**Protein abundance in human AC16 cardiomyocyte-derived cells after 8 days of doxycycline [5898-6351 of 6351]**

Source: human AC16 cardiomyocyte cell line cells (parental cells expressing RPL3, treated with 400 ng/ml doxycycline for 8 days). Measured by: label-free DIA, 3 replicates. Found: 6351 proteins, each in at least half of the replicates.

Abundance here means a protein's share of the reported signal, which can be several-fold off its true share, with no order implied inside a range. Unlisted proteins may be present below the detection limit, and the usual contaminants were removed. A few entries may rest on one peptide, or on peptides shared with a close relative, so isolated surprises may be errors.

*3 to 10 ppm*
symbol	protein name
ACAA2	3-ketoacyl-CoA thiolase, mitochondrial
ACADSB	Short/branched chain specific acyl-CoA dehydrogenase, mitochondrial
ADAMTS1	A disintegrin and metalloproteinase with thrombospondin motifs 1
AKAP11	A-kinase anchor protein 11
ANAPC11	Anaphase-promoting complex subunit 11
AP5B1	AP-5 complex subunit beta-1
APBB1	Amyloid beta precursor protein binding family B member 1
APC	Adenomatous polyposis coli protein
ARB2A	Cotranscriptional regulator ARB2A
ARHGEF28	Rho guanine nucleotide exchange factor 28
ARID4B	AT-rich interactive domain-containing protein 4B
ATF6B	Cyclic AMP-dependent transcription factor ATF-6 beta
ATG101	Autophagy-related protein 101
ATG14	Beclin 1-associated autophagy-related key regulator
BAG1	BAG family molecular chaperone regulator 1
BAP1	Ubiquitin carboxyl-terminal hydrolase BAP1
BEND3	BEN domain-containing protein 3
BIRC2	Baculoviral IAP repeat-containing protein 2
BLZF1	Golgin-45
BNC1	Zinc finger protein basonuclin-1
BTBD10	BTB/POZ domain-containing protein 10
C2CD2L	Phospholipid transfer protein C2CD2L
CABIN1	Calcineurin-binding protein cabin-1
CACNB3	Voltage-dependent L-type calcium channel subunit beta-3
CAMLG	Guided entry of tail-anchored proteins factor CAMLG
CAMSAP1	Calmodulin-regulated spectrin-associated protein 1
CAPN5	Calpain-5
CAPN7	Calpain-7
CASKIN2	Caskin-2
CASP6	Caspase-6
CBLB	E3 ubiquitin-protein ligase CBL-B
CCDC28A	Coiled-coil domain-containing protein 28A
CCDC32	Coiled-coil domain-containing protein 32
CCDC77	Coiled-coil domain-containing protein 77
CCDC92	Coiled-coil domain-containing protein 92
CCN2	CCN family member 2
CCNL2	Cyclin-L2
CDK17	Cyclin-dependent kinase 17
CDKN3	Cyclin-dependent kinase inhibitor 3
CENPC	Centromere protein C
CENPI	Centromere protein I
CENPM	Centromere protein M
CENPO	Centromere protein O
CENPP	Centromere protein P
CEP192	Centrosomal protein of 192 kDa
CEPT1	Choline/ethanolaminephosphotransferase 1
CFAP410	Cilia- and flagella-associated protein 410
CHD2	Chromodomain-helicase-DNA-binding protein 2
CHPF	Chondroitin sulfate synthase 2
CLCN3	H(+)/Cl(-) exchange transporter 3
CMTR2	Cap-specific mRNA (nucleoside-2'-O-)-methyltransferase 2
CNNM4	Metal transporter CNNM4
CNST	Consortin
COL18A1	Collagen alpha-1(XVIII) chain
COX10	Protoheme IX farnesyltransferase, mitochondrial
CPEB4	Cytoplasmic polyadenylation element-binding protein 4
CPNE7	Copine-7
CREB3L1	Cyclic AMP-responsive element-binding protein 3-like protein 1
CREG1	Protein CREG1
CRLF3	Cytokine receptor-like factor 3
CWF19L2	CWF19-like protein 2
CYP2U1	Cytochrome P450 2U1
DDHD2	Triacylglycerol hydrolase DDHD2
DGUOK	Deoxyguanosine kinase, mitochondrial
DHX32	Putative pre-mRNA-splicing factor ATP-dependent RNA helicase DHX32
DNAAF2	Protein kintoun
DNAJB5	DnaJ homolog subfamily B member 5
DPCD	Protein DPCD
DPF3	Zinc finger protein DPF3
DYNC2H1	Cytoplasmic dynein 2 heavy chain 1
E2F4	Transcription factor E2F4
EIF2AK3	Eukaryotic translation initiation factor 2-alpha kinase 3
ELK1	ETS domain-containing protein Elk-1
ELL2	RNA polymerase II elongation factor ELL2
ELOF1	Transcription elongation factor 1 homolog
EMC10	ER membrane protein complex subunit 10
EME1	Structure-specific endonuclease subunit EME1
EMSY	BRCA2-interacting transcriptional repressor EMSY
ENDOG	Endonuclease G, mitochondrial
ENOSF1	Mitochondrial enolase superfamily member 1
EPHB2	Ephrin type-B receptor 2
EPM2AIP1	EPM2A-interacting protein 1
ERCC5	DNA excision repair protein ERCC-5
ERO1B	ERO1-like protein beta
ESPL1	Separin
EVA1B	Protein eva-1 homolog B
EXO1	Exonuclease 1
EXOG	Nuclease EXOG, mitochondrial
FAAP100	Fanconi anemia core complex-associated protein 100
FAM20B	Glycosaminoglycan xylosylkinase
FAM53C	Protein FAM53C
FANCL	E3 ubiquitin-protein ligase FANCL
FBN2	Fibrillin-2
FBXL20	F-box/LRR-repeat protein 20
FCHSD1	F-BAR and double SH3 domains protein 1
FGFR1	Fibroblast growth factor receptor 1
FMN2	Formin-2
FMNL1	Formin-like protein 1
FNBP1L	Formin-binding protein 1-like
GALNT10	Polypeptide N-acetylgalactosaminyltransferase 10
GATB	Glutamyl-tRNA(Gln) amidotransferase subunit B, mitochondrial
GEN1	Flap endonuclease GEN homolog 1
GLI2	Zinc finger protein GLI2
GMEB2	Glucocorticoid modulatory element-binding protein 2
GRAMD2B	GRAM domain-containing protein 2B
GRK5/GRK6	G protein-coupled receptor kinase 5
GZF1	GDNF-inducible zinc finger protein 1
HELB	DNA helicase B
HERC1	Probable E3 ubiquitin-protein ligase HERC1
HIRA	Protein HIRA
HMGXB4	HMG domain-containing protein 4
IBTK	Inhibitor of Bruton tyrosine kinase
IFT172	Intraflagellar transport protein 172 homolog
IFT80/TRIM59	Intraflagellar transport protein 80 homolog
IGSF8	Immunoglobulin superfamily member 8
ING2	Inhibitor of growth protein 2
INPP4A	Inositol polyphosphate-4-phosphatase type I A
INPP5B	Type II inositol 1,4,5-trisphosphate 5-phosphatase
INTS15	Integrator complex subunit 15
IP6K1	Inositol hexakisphosphate kinase 1
IPO13	Importin-13
IRAK1	Interleukin-1 receptor-associated kinase 1
IRF2	Interferon regulatory factor 2
ITGB3BP	Centromere protein R
KANSL1	KAT8 regulatory NSL complex subunit 1
KATNBL1	KATNB1-like protein 1
KDM6A	Lysine-specific demethylase 6A
KLHL26	Kelch-like protein 26
KLHL7	Kelch-like protein 7
KNL1	Outer kinetochore KNL1 complex subunit KNL1
L2HGDH	L-2-hydroxyglutarate dehydrogenase, mitochondrial
LIMK2	LIM domain kinase 2
LIN37	Protein lin-37 homolog
LIN9	Protein lin-9 homolog
LIX1L	LIX1-like protein
LMBRD1	Lysosomal cobalamin transport escort protein LMBD1
LMBRD2	G-protein coupled receptor-associated protein LMBRD2
LPGAT1	Acyl-CoA:lysophosphatidylglycerol acyltransferase 1
LPIN1	Phosphatidate phosphatase LPIN1
LRRC41	Leucine-rich repeat-containing protein 41
LXN	Latexin
LYST	Lysosomal-trafficking regulator
MAGI1	Membrane-associated guanylate kinase, WW and PDZ domain-containing protein 1
MAP4K3	Mitogen-activated protein kinase kinase kinase kinase 3
MARS2	Methionine--tRNA ligase, mitochondrial
MBD4	Methyl-CpG-binding domain protein 4
MBLAC2	Acyl-coenzyme A thioesterase MBLAC2
METTL21A	Protein N-lysine methyltransferase METTL21A
MGARP	Protein MGARP
MIGA1	Mitoguardin 1
MRM2	rRNA methyltransferase 2, mitochondrial
MRPL42	Large ribosomal subunit protein mL42
MRPL51	Large ribosomal subunit protein mL51
MT1F	Metallothionein-1F
MTF2	Metal-response element-binding transcription factor 2
MTIF3	Translation initiation factor IF-3, mitochondrial
MTMR6	Phosphatidylinositol-3,5-bisphosphate 3-phosphatase MTMR6
MTX3	Metaxin-3
MYCBP2	E3 ubiquitin-protein ligase MYCBP2
NAGPA	N-acetylglucosamine-1-phosphodiester alpha-N-acetylglucosaminidase
NCAM1	Neural cell adhesion molecule 1
NCOA4	Nuclear receptor coactivator 4
NCOA6	Nuclear receptor coactivator 6
NEGR1	Neuronal growth regulator 1
NEO1	Neogenin
NIPA2	Magnesium transporter NIPA2
NRDE2	Nuclear exosome regulator NRDE2
NUFIP1	FMR1-interacting protein NUFIP1
OSBPL3	Oxysterol-binding protein-related protein 3
PARL	Presenilin-associated rhomboid-like protein, mitochondrial
PARP14	Protein mono-ADP-ribosyltransferase PARP14
PAXIP1	PAX-interacting protein 1
PDZD8	PDZ domain-containing protein 8
PIKFYVE	1-phosphatidylinositol 3-phosphate 5-kinase
PISD	Phosphatidylserine decarboxylase proenzyme, mitochondrial
PKNOX1	Homeobox protein PKNOX1
POC1A	POC1 centriolar protein homolog A
POLH	DNA polymerase eta
POT1	Protection of telomeres protein 1
PPP1R35	Protein phosphatase 1 regulatory subunit 35
PPTC7	Protein phosphatase PTC7 homolog
PSMC3IP	Homologous-pairing protein 2 homolog
QSER1	Glutamine and serine-rich protein 1
RAB30	Ras-related protein Rab-30
RAI1	Retinoic acid-induced protein 1
RAPGEF2	Rap guanine nucleotide exchange factor 2
RBM15B	Putative RNA-binding protein 15B
RCCD1	RCC1 domain-containing protein 1
RECK	Reversion-inducing cysteine-rich protein with Kazal motifs
REPIN1	DNA-binding protein REPIN1
RFWD3	E3 ubiquitin-protein ligase RFWD3
RHOBTB3	Rho-related BTB domain-containing protein 3
RIC1	Guanine nucleotide exchange factor subunit RIC1
RNF41	E3 ubiquitin-protein ligase NRDP1
RREB1	Ras-responsive element-binding protein 1
RTTN	Rotatin
RWDD2B	RWD domain-containing protein 2B
S100A3	Protein S100-A3
SAMD4A	Protein Smaug homolog 1
SH3BGRL2	SH3 domain-binding glutamic acid-rich-like protein 2
SH3BP5L	SH3 domain-binding protein 5-like
SHB	SH2 domain-containing adapter protein B
SIKE1	Suppressor of IKBKE 1
SIPA1L3	Signal-induced proliferation-associated 1-like protein 3
SLC1A3	Excitatory amino acid transporter 1
SLC25A32	Solute carrier family 25 member 32
SLC35A3	UDP-N-acetylglucosamine transporter
SLC66A2	Solute carrier family 66 member 2
SLC8A1	Sodium/calcium exchanger 1
SLMAP	Sarcolemmal membrane-associated protein
SMG7	Nonsense-mediated mRNA decay factor SMG7
SMUG1	Single-strand selective monofunctional uracil DNA glycosylase
SPG11	Spatacsin
SPICE1	Spindle and centriole-associated protein 1
SYNE1	Nesprin-1
TAF13	Transcription initiation factor TFIID subunit 13
TCF3	Transcription factor E2-alpha
TEX46	Testis-expressed protein 46
THBS3	Thrombospondin-3
THNSL1	Threonine synthase-like 1
TIMM10B	Mitochondrial import inner membrane translocase subunit Tim10 B
TMEM14B/TMEM14DP	Transmembrane protein 14B
TRAF3IP1	TRAF3-interacting protein 1
TYMP	Thymidine phosphorylase
UNC119	Protein unc-119 homolog A
UPF3A	Regulator of nonsense transcripts 3A
USP33	Ubiquitin carboxyl-terminal hydrolase 33
USP40	Ubiquitin carboxyl-terminal hydrolase 40
UXS1	UDP-glucuronic acid decarboxylase 1
VEZT	Vezatin
VPS13A	Intermembrane lipid transfer protein VPS13A
VPS8	Vacuolar protein sorting-associated protein 8 homolog
WASF3	Actin-binding protein WASF3
WDFY3	WD repeat and FYVE domain-containing protein 3
WDR81	WD repeat-containing protein 81
WDTC1	WD and tetratricopeptide repeats protein 1
XPA	DNA repair protein complementing XP-A cells
XRCC3	DNA repair protein XRCC3
YPEL5	Protein yippee-like 5
ZBTB9	Zinc finger and BTB domain-containing protein 9
ZC2HC1A	Zinc finger C2HC domain-containing protein 1A
ZHX3	Zinc fingers and homeoboxes protein 3
ZNF22	Zinc finger protein 22
ZNF609	Zinc finger protein 609
ZNF644	Zinc finger protein 644
ZNF780A	Zinc finger protein 780A
ZNHIT1	Zinc finger HIT domain-containing protein 1
ZSCAN26	Zinc finger and SCAN domain-containing protein 26
ZYG11B	Protein zyg-11 homolog B

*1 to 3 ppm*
gene	protein name
ACAD10	Acyl-CoA dehydrogenase family member 10
ACTR8	Actin-related protein 8
AGO3	Protein argonaute-3
AGRN	Agrin
ALG13	UDP-N-acetylglucosamine transferase subunit ALG13
ANGEL2	Protein angel homolog 2
ANKIB1	Ankyrin repeat and IBR domain-containing protein 1
AOX1	Aldehyde oxidase
ARHGEF40	Rho guanine nucleotide exchange factor 40
ASXL1	Polycomb group protein ASXL1
ATG2B	Autophagy-related protein 2 homolog B
ATR	Serine/threonine-protein kinase ATR
ATXN3	Ataxin-3
B4GALNT1	Beta-1,4 N-acetylgalactosaminyltransferase 1
BACH1	Transcription regulator protein BACH1
BAIAP2L1	BAR/IMD domain-containing adapter protein 2-like 1
BBX	HMG box transcription factor BBX
BLTP3B	Bridge-like lipid transfer protein family member 3B
BMP2K	BMP-2-inducible protein kinase
BMPER	BMP-binding endothelial regulator protein
BRCA2	Breast cancer type 2 susceptibility protein
BRIP1	Fanconi anemia group J protein
BTBD2	BTB/POZ domain-containing protein 2
BTRC	F-box/WD repeat-containing protein 1A
C2CD2	C2 domain-containing protein 2
C4orf46	Renal cancer differentiation gene 1 protein
CAND2	Cullin-associated NEDD8-dissociated protein 2
CCDC85C	Coiled-coil domain-containing protein 85C
CCDC90B	Coiled-coil domain-containing protein 90B, mitochondrial
CCPG1	Cell cycle progression protein 1
CCT6B	T-complex protein 1 subunit zeta-2
CDC25B	M-phase inducer phosphatase 2
CDC42SE2	CDC42 small effector protein 2
CDC7	Cell division cycle 7-related protein kinase
CDK16	Cyclin-dependent kinase 16
CDR2L	Cerebellar degeneration-related protein 2-like
CDT1	DNA replication factor Cdt1
CEBPG	CCAAT/enhancer-binding protein gamma
CELF2	CUGBP Elav-like family member 2
CEMIP	Cell migration-inducing and hyaluronan-binding protein
CHD9	Chromodomain-helicase-DNA-binding protein 9
CIAO3	Cytosolic iron-sulfur assembly component 3
CPA4	Carboxypeptidase A4
CYTH2	Cytohesin-2
DCAF11	DDB1- and CUL4-associated factor 11
DDB2	DNA damage-binding protein 2
DENND4A	C-myc promoter-binding protein
DEPTOR	DEP domain-containing mTOR-interacting protein
DHX35	Probable ATP-dependent RNA helicase DHX35
DNAL1	Dynein axonemal light chain 1
DOCK11	Dedicator of cytokinesis protein 11
DPYD	Dihydropyrimidine dehydrogenase [NADP(+)]
DTNBP1	Dysbindin
DTX2	Probable E3 ubiquitin-protein ligase DTX2
DUSP10	Dual specificity protein phosphatase 10
DYSF	Dysferlin
EID1	EP300-interacting inhibitor of differentiation 1
ELF2	ETS-related transcription factor Elf-2
FAM174A	Membrane protein FAM174A
FAM193A	Protein FAM193A
FAM241A	Uncharacterized protein FAM241A
FBLN1	Fibulin-1
FBXL17	F-box/LRR-repeat protein 17
FBXO11	F-box only protein 11
FBXO38	F-box only protein 38
FDX2	Ferredoxin-2, mitochondrial
FRMD8	FERM domain-containing protein 8
GAB1	GRB2-associated-binding protein 1
GATAD1	GATA zinc finger domain-containing protein 1
GDE1	Glycerophosphodiester phosphodiesterase 1
GLRX2	Glutaredoxin-2, mitochondrial
HDAC7	Histone deacetylase 7
HECTD4	Probable E3 ubiquitin-protein ligase HECTD4
IDS	Iduronate 2-sulfatase
IFRD2	Interferon-related developmental regulator 2
IFT56	Intraflagellar transport protein 56
IMPACT	Protein IMPACT
ISG20L2	Interferon-stimulated 20 kDa exonuclease-like 2
ITGBL1	Integrin beta-like protein 1
ITPK1	Inositol-tetrakisphosphate 1-kinase
JCAD	Junctional cadherin 5-associated protein
KANSL3	KAT8 regulatory NSL complex subunit 3
KAT5	Histone acetyltransferase KAT5
KDELR1	ER lumen protein-retaining receptor 1
KDM3A	Lysine-specific demethylase 3A
KIF5C	Kinesin heavy chain isoform 5C
KLHL12	Kelch-like protein 12
KLHL21	Kelch-like protein 21
LOXL3	Lysyl oxidase homolog 3
LRP10	Low-density lipoprotein receptor-related protein 10
LRRC42	Leucine-rich repeat-containing protein 42
MAP3K4	Mitogen-activated protein kinase kinase kinase 4
MCUB	Calcium uniporter regulatory subunit MCUb, mitochondrial
MED13	Mediator of RNA polymerase II transcription subunit 13
MIB2	E3 ubiquitin-protein ligase MIB2
MPC1	Mitochondrial pyruvate carrier 1
MRM1	rRNA methyltransferase 1, mitochondrial
MROH1	Maestro heat-like repeat-containing protein family member 1
MSRA	Mitochondrial peptide methionine sulfoxide reductase
MTF1	Metal regulatory transcription factor 1
MUC1	Mucin-1
NBR1	Next to BRCA1 gene 1 protein
NCKAP5L	Nck-associated protein 5-like
NFATC4	Nuclear factor of activated T-cells, cytoplasmic 4
NFKBIL1	NF-kappa-B inhibitor-like protein 1
NPRL3	GATOR1 complex protein NPRL3
NRSN2	Neurensin-2
NSUN5	28S rRNA (cytosine-C(5))-methyltransferase
OBI1	ORC ubiquitin ligase 1
ODC1	Ornithine decarboxylase
OFD1	Centriole and centriolar satellite protein OFD1
OGFOD2	2-oxoglutarate and iron-dependent oxygenase domain-containing protein 2
P2RX4	P2X purinoceptor 4
PDSS1	All trans-polyprenyl-diphosphate synthase PDSS1
PHF12	PHD finger protein 12
PHRF1	PHD and RING finger domain-containing protein 1
PIGG	GPI ethanolamine phosphate transferase 2, catalytic subunit
PKIG	cAMP-dependent protein kinase inhibitor gamma
PLXNA3	Plexin-A3
PMS2CL	Protein PMS2CL
PNPLA4	Patatin-like phospholipase domain-containing protein 4
POLR3H	DNA-directed RNA polymerase III subunit RPC8
POLRMT	DNA-directed RNA polymerase, mitochondrial
POMP	Proteasome maturation protein
PRDM15	PR domain zinc finger protein 15
PTP4A1	Protein tyrosine phosphatase type IVA 1
PTPN13	Tyrosine-protein phosphatase non-receptor type 13
PTPN18	Tyrosine-protein phosphatase non-receptor type 18
PTPRM	Receptor-type tyrosine-protein phosphatase mu
RAB7B	Ras-related protein Rab-7b
RASA3	Ras GTPase-activating protein 3
RASSF7	Ras association domain-containing protein 7
RCAN1	Calcipressin-1
RMND5B	E3 ubiquitin-protein transferase RMND5B
RNF123	E3 ubiquitin-protein ligase RNF123
RNF169	E3 ubiquitin-protein ligase RNF169
SASS6	Spindle assembly abnormal protein 6 homolog
SCRN2	Secernin-2
SEC14L1	SEC14-like protein 1
SELENBP1	Methanethiol oxidase
SEPHS2	Selenide, water dikinase 2
SFR1	Swi5-dependent recombination DNA repair protein 1 homolog
SH3BP2	SH3 domain-binding protein 2
SHQ1	Protein SHQ1 homolog
SHTN1	Shootin-1
SLC25A36	Solute carrier family 25 member 36
SLC9A7	Sodium/hydrogen exchanger 7
SNAPC3	snRNA-activating protein complex subunit 3
SNTA1	Alpha-1-syntrophin
SNX19	Sorting nexin-19
SOWAHC	Ankyrin repeat domain-containing protein SOWAHC
SSBP3	Single-stranded DNA-binding protein 3
ST3GAL2	CMP-N-acetylneuraminate-beta-galactosamide-alpha-2,3-sialyltransferase 2
STARD7	StAR-related lipid transfer protein 7, mitochondrial
STRADA	STE20-related kinase adapter protein alpha
SUV39H2	Histone-lysine N-methyltransferase SUV39H2
SYTL2	Synaptotagmin-like protein 2
TAF11	Transcription initiation factor TFIID subunit 11
TAF5L	TAF5-like RNA polymerase II p300/CBP-associated factor-associated factor 65 kDa subunit 5L
TANK	TRAF family member-associated NF-kappa-B activator
TASOR2	Protein TASOR 2
TCEA2	Transcription elongation factor A protein 2
TDP1	Tyrosyl-DNA phosphodiesterase 1
TECPR2	Tectonin beta-propeller repeat-containing protein 2
TEDC1	Tubulin epsilon and delta complex protein 1
TPCN1	Two pore channel protein 1
TPRN	Taperin
TRAF5	TNF receptor-associated factor 5
TRMT13	tRNA:m(4)X modification enzyme TRM13 homolog
TSC1	Hamartin
TTC13	Tetratricopeptide repeat protein 13
TTC39C	Tetratricopeptide repeat protein 39C
TTF1	Transcription termination factor 1
TUBGCP5	Gamma-tubulin complex component 5
TWNK	Twinkle mtDNA helicase
TYK2	Non-receptor tyrosine-protein kinase TYK2
UNC93B1	Protein unc-93 homolog B1
UPRT	Uracil phosphoribosyltransferase homolog
WDR83	WD repeat domain-containing protein 83
YEATS2	YEATS domain-containing protein 2
ZBTB38	Zinc finger and BTB domain-containing protein 38
ZBTB40	Zinc finger and BTB domain-containing protein 40
ZDHHC20	Palmitoyltransferase ZDHHC20
ZFP90/ZKSCAN8/ZNF624	Zinc finger protein 90 homolog
ZFYVE9	Zinc finger FYVE domain-containing protein 9
ZNF131	Zinc finger protein 131

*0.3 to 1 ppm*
gene	name
CORO2B	Coronin-2B
DPY19L4	Probable C-mannosyltransferase DPY19L4
EIF4EBP2	Eukaryotic translation initiation factor 4E-binding protein 2
FERRY3	Ferry endosomal RAB5 effector complex subunit 3
IFIT3	Interferon-induced protein with tetratricopeptide repeats 3
INAFM2	Putative transmembrane protein INAFM2
IRS1	Insulin receptor substrate 1
MICB	MHC class I polypeptide-related sequence B
MRPS33	Small ribosomal subunit protein mS33
NRIP1	Nuclear receptor-interacting protein 1
NTAN1	Protein N-terminal asparagine amidohydrolase
NUS1	Dehydrodolichyl diphosphate synthase complex subunit NUS1
PRICKLE2	Prickle-like protein 2
PRKAR2B	cAMP-dependent protein kinase type II-beta regulatory subunit
SENP6	Sentrin-specific protease 6
SETX	Probable helicase senataxin
SPATA20	Spermatogenesis-associated protein 20
TLCD3A	TLC domain-containing protein 3A

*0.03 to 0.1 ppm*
gene	description
EFCAB7	EF-hand calcium-binding domain-containing protein 7